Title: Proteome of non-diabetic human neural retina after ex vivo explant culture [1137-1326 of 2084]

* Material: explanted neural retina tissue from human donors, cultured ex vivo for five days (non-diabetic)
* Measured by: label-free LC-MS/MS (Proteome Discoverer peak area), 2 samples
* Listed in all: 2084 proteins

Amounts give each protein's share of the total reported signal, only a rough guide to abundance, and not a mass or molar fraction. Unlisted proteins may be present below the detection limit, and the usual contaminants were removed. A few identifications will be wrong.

* RPL8, 60S ribosomal protein L8 | 49 ppm
* DDB1, DNA damage-binding protein 1 | 49 ppm
* ECI1, Enoyl-CoA delta isomerase 1, mitochondrial | 49 ppm
* SRSF2, Serine/arginine-rich-splicing factor 2 | 49 ppm
* GBE1, 1,4-alpha-glucan-branching enzyme | 49 ppm
* SEPTIN9, Septin-9 | 49 ppm
* AHSA1, Activator of 90 kDa heat shock protein ATPase homolog 1 | 49 ppm
* CA3, Carbonic anhydrase 3 | 49 ppm
* SLC6A1, Sodium- and chloride-dependent GABA transporter 1 | 49 ppm
* RUVBL2, RuvB-like 2 | 49 ppm
* LASP1, LIM and SH3 domain protein 1 | 49 ppm
* PTPMT1, Phosphatidylglycerophosphatase and protein-tyrosine phosphatase 1 | 49 ppm
* MAOB, Amine oxidase [flavin-containing] B | 48 ppm
* FAM98B, Protein FAM98B | 48 ppm
* NUDT21, Cleavage and polyadenylation-specificity factor subunit 5 | 48 ppm
* TTLL12, Tubulin--tyrosine ligase-like protein 12 | 48 ppm
* HSPA4L, Heat shock 70 kDa protein 4L | 48 ppm
* SEC24B, Protein transport protein Sec24B | 48 ppm
* CSNK2B, Casein kinase II subunit beta | 48 ppm
* FN3K, Fructosamine-3-kinase | 48 ppm
* KTN1, Kinectin | 48 ppm
* COPS7A, COP9 signalosome complex subunit 7a | 48 ppm
* SYNPR, Synaptoporin | 48 ppm
* PSMC4, 26S proteasome regulatory subunit 6B | 47 ppm
* SEPT10, Septin-10 | 47 ppm
* SRSF9, Serine/arginine-rich splicing factor 9 | 47 ppm
* CYFIP1, Cytoplasmic FMR1-interacting protein 1 | 47 ppm
* COPG2, Coatomer subunit gamma-2 | 47 ppm
* PSMB6, Proteasome subunit beta type-6 | 47 ppm
* MYO5B, Unconventional myosin-Vb | 47 ppm
* ARL8B, ADP-ribosylation factor-like protein 8B | 47 ppm
* TCEB1, Transcription elongation factor B polypeptide 1 | 47 ppm
* TES, Testin | 47 ppm
* IDH2, Isocitrate dehydrogenase [NADP], mitochondrial | 47 ppm
* RTN1, Reticulon-1 | 47 ppm
* WDR77, Methylosome protein WDR77 | 47 ppm
* PSMD13, 26S proteasome non-ATPase regulatory subunit 13 | 46 ppm
* PSMD12, 26S proteasome non-ATPase regulatory subunit 12 | 46 ppm
* PSAT1, Phosphoserine aminotransferase | 46 ppm
* CBX3, Chromobox protein homolog 3 | 46 ppm
* DNAJA1, DnaJ homolog subfamily A member 1 | 45 ppm
* NDUFB10, NADH dehydrogenase [ubiquinone] 1 beta subcomplex subunit 10 | 45 ppm
* ISOC1, Isochorismatase domain-containing protein 1 | 45 ppm
* RAB21, Ras-related protein Rab-21 | 45 ppm
* NID2, Nidogen-2 | 45 ppm
* CPNE3, Copine-3 | 45 ppm
* AMPH, Amphiphysin | 45 ppm
* NAMPT, Nicotinamide phosphoribosyltransferase | 45 ppm
* TPD52L2, Tumor protein D54 | 45 ppm
* ACSL6, Long-chain-fatty-acid--CoA ligase 6 | 45 ppm
* PTGDS, Prostaglandin-H2 D-isomerase | 45 ppm
* PTGR2, Prostaglandin reductase 2 | 45 ppm
* AIFM1, Apoptosis-inducing factor 1, mitochondrial | 44 ppm
* CORO2B, Coronin-2B | 44 ppm
* ZMPSTE24, CAAX prenyl protease 1 homolog | 44 ppm
* MYO5A, Unconventional myosin-Va | 44 ppm
* RPS15, Small ribosomal subunit protein uS19 | 44 ppm
* FDPS, Farnesyl pyrophosphate synthase | 44 ppm
* ATAD3A, ATPase family AAA domain-containing protein 3A | 44 ppm
* CAVIN1, Caveolae-associated protein 1 | 44 ppm
* CDS2, Phosphatidate cytidylyltransferase 2 | 44 ppm
* KHDRBS3, KH domain-containing, RNA-binding, signal transduction-associated protein 3 | 44 ppm
* GAP43, Neuromodulin | 44 ppm
* NCALD, Neurocalcin-delta | 44 ppm
* GNPDA2, Glucosamine-6-phosphate deaminase 2 | 44 ppm
* PDXP, Chronophin | 44 ppm
* GNAZ, Guanine nucleotide-binding protein G(z) subunit alpha | 44 ppm
* DPM1, Dolichol-phosphate mannosyltransferase subunit 1 | 44 ppm
* RPL38, 60S ribosomal protein L38 | 44 ppm
* NAA38, N-alpha-acetyltransferase 38, NatC auxiliary subunit | 44 ppm
* RCN2, Reticulocalbin-2 | 43 ppm
* CACYBP, Calcyclin-binding protein | 43 ppm
* MYO1B, Unconventional myosin-Ib | 43 ppm
* SH3BGRL3, SH3 domain binding glutamic acid-rich protein like 3 | 43 ppm
* RAP1GDS1, Rap1 GTPase-GDP dissociation stimulator 1 | 43 ppm
* FUSIP1, FUS interacting protein (Serine/arginine-rich) 1 | 43 ppm
* GSR, Glutathione reductase, mitochondrial | 43 ppm
* CLVS2, Clavesin-2 | 43 ppm
* RHEB, GTP-binding protein Rheb | 43 ppm
* TFAM, Transcription factor A, mitochondrial | 43 ppm
* ICAM1, Intercellular adhesion molecule 1 | 43 ppm
* FTH1, Ferritin heavy chain | 42 ppm
* SCRN2, Secernin-2 | 42 ppm
* ARL8A, ADP-ribosylation factor-like protein 8A | 42 ppm
* COPB1, Coatomer subunit beta | 42 ppm
* MSH2, DNA mismatch repair protein Msh2 | 42 ppm
* TLN2, Talin-2 | 41 ppm
* STT3A, Dolichyl-diphosphooligosaccharide--protein glycosyltransferase subunit STT3A | 41 ppm
* AIMP2, Aminoacyl tRNA synthase complex-interacting multifunctional protein 2 | 41 ppm
* SF3B1, Splicing factor 3B subunit 1 | 41 ppm
* ARPC1A, Actin-related protein 2/3 complex subunit 1A | 41 ppm
* PSMB5, Proteasome subunit beta type-5 | 41 ppm
* KHSRP, Far upstream element-binding protein 2 | 40 ppm
* NSFL1C, NSFL1 cofactor p47 | 40 ppm
* ALDH4A1, Delta-1-pyrroline-5-carboxylate dehydrogenase, mitochondrial | 40 ppm
* HRG, Histidine-rich glycoprotein | 40 ppm
* RPL26, Large ribosomal subunit protein uL24 | 40 ppm
* SUGP2, SURP and G-patch domain-containing protein 2 | 40 ppm
* PBXIP1, Pre-B-cell leukemia transcription factor-interacting protein 1 | 40 ppm
* LCP1, Plastin-2 | 40 ppm
* EWSR1, RNA-binding protein EWS | 40 ppm
* UBA2, SUMO-activating enzyme subunit 2 | 39 ppm
* FABP3, Fatty acid-binding protein, heart | 39 ppm
* SRSF6, Serine/arginine-rich splicing factor 6 | 39 ppm
* SRSF4, Serine/arginine-rich splicing factor 4 | 39 ppm
* TFG, Protein TFG | 39 ppm
* HUWE1, E3 ubiquitin-protein ligase HUWE1 | 39 ppm
* DDX6, Probable ATP-dependent RNA helicase DDX6 | 39 ppm
* SH3BGRL, Adapter SH3BGRL | 38 ppm
* SLC1A4, Neutral amino acid transporter A | 38 ppm
* GGCT, Gamma-glutamylcyclotransferase | 38 ppm
* SMS, Spermine synthase | 38 ppm
* NRAS, GTPase NRas | 38 ppm
* COPS4, COP9 signalosome complex subunit 4 | 38 ppm
* GPX3, Glutathione peroxidase | 38 ppm
* VTN, Vitronectin | 38 ppm
* NDUFS7, NADH dehydrogenase [ubiquinone] iron-sulfur protein 7, mitochondrial | 38 ppm
* PANK4, 4'-phosphopantetheine phosphatase | 38 ppm
* IGFBP3, Insulin-like growth factor binding protein 3 isoform b | 38 ppm
* GPR37, Prosaposin receptor GPR37 | 38 ppm
* DEFA1, Neutrophil defensin 1 | 38 ppm
* MTCH1, Mitochondrial carrier homolog 1 | 38 ppm
* HSDL1, Inactive hydroxysteroid dehydrogenase-like protein 1 | 38 ppm
* SAMM50, Sorting and assembly machinery component 50 homolog | 38 ppm
* MYL12A, Myosin regulatory light chain 12A | 37 ppm
* TMED9, Transmembrane emp24 domain-containing protein 9 | 37 ppm
* WASF3, Actin-binding protein WASF3 | 37 ppm
* HAGH, Hydroxyacylglutathione hydrolase, mitochondrial | 37 ppm
* GORASP2, Golgi reassembly-stacking protein 2 | 37 ppm
* GRSF1, G-rich sequence factor 1 | 37 ppm
* PSMD10, 26S proteasome non-ATPase regulatory subunit 10 | 37 ppm
* MARCKSL1, MARCKS-related protein | 37 ppm
* TRA2A, Transformer-2 protein homolog alpha | 37 ppm
* PDE12, 2',5'-phosphodiesterase 12 | 37 ppm
* OAT, Ornithine aminotransferase, mitochondrial | 37 ppm
* COL14A1, Collagen alpha-1(XIV) chain | 37 ppm
* IGHG2, Immunoglobulin heavy constant gamma 2 | 37 ppm
* PFDN2, Prefoldin subunit 2 | 37 ppm
* CADM3, Cell adhesion molecule 3 | 37 ppm
* SORBS2, Sorbin and SH3 domain-containing protein 2 | 37 ppm
* HEBP2, Heme-binding protein 2 | 36 ppm
* XPOT, Exportin-T | 36 ppm
* TNR, Tenascin-R | 36 ppm
* SHMT2, Serine hydroxymethyltransferase, mitochondrial | 36 ppm
* PHYHD1, Phytanoyl-CoA dioxygenase domain-containing protein 1 | 36 ppm
* NIT2, Omega-amidase NIT2 | 36 ppm
* USP7, Ubiquitin carboxyl-terminal hydrolase 7 | 36 ppm
* ARPC3, Actin-related protein 2/3 complex subunit 3 | 36 ppm
* STAT3, Signal transducer and activator of transcription 3 | 36 ppm
* CTNND2, Catenin delta-2 | 36 ppm
* TMX1, Thioredoxin-related transmembrane protein 1 | 36 ppm
* USO1, General vesicular transport factor p115 | 36 ppm
* ADD2, Beta-adducin | 36 ppm
* PALM, Paralemmin-1 | 36 ppm
* PLCD1, 1-phosphatidylinositol 4,5-bisphosphate phosphodiesterase delta-1 | 35 ppm
* RPS21, 40S ribosomal protein S21 | 35 ppm
* REEP5, Receptor expression-enhancing protein 5 | 35 ppm
* ACLY, ATP-citrate synthase | 35 ppm
* AP3B2, AP-3 complex subunit beta-2 | 35 ppm
* FTL, Ferritin light chain | 35 ppm
* CIAPIN1, Anamorsin | 35 ppm
* ANK3, Ankyrin-3 | 35 ppm
* ALYREF, THO complex subunit 4 | 35 ppm
* DDX3X, ATP-dependent RNA helicase DDX3X | 35 ppm
* RPL35A, Large ribosomal subunit protein eL33 | 35 ppm
* PKP4, Plakophilin-4 | 35 ppm
* PRAF2, PRA1 family protein 2 | 35 ppm
* SERPINA1, Alpha-1-antitrypsin | 35 ppm
* TBCB, Tubulin-folding cofactor B | 35 ppm
* RPS4Y1, Small ribosomal subunit protein eS4, Y isoform 1 | 34 ppm
* PRELP, Prolargin | 34 ppm
* UGP2, UTP--glucose-1-phosphate uridylyltransferase | 34 ppm
* NDUFB7, NADH dehydrogenase [ubiquinone] 1 beta subcomplex subunit 7 | 34 ppm
* PGM3, Phosphoacetylglucosamine mutase | 34 ppm
* TBCA, Tubulin-specific chaperone A | 34 ppm
* NDUFS4, NADH dehydrogenase [ubiquinone] iron-sulfur protein 4, mitochondrial | 34 ppm
* COPE, Coatomer subunit epsilon | 34 ppm
* SF3B6, Splicing factor 3B subunit 6 | 34 ppm
* DYNC1LI1, Cytoplasmic dynein 1 light intermediate chain 1 | 34 ppm
* BCHE, Cholinesterase | 33 ppm
* NUDT5, ADP-sugar pyrophosphatase | 33 ppm
* NDUFA13, NADH dehydrogenase [ubiquinone] 1 alpha subcomplex subunit 13 | 33 ppm
* PDS5B, Sister chromatid cohesion protein PDS5 homolog B | 33 ppm
* UBE2M, NEDD8-conjugating enzyme Ubc12 | 33 ppm
* STOML2, Stomatin-like protein 2, mitochondrial | 33 ppm
* NTRK2, BDNF/NT-3 growth factors receptor | 33 ppm
* GABARAPL2, Gamma-aminobutyric acid receptor-associated protein-like 2 | 33 ppm
* VPS29, Vacuolar protein sorting-associated protein 29 | 33 ppm
* STRBP, Spermatid perinuclear RNA-binding protein | 33 ppm
* NTM, Neurotrimin | 33 ppm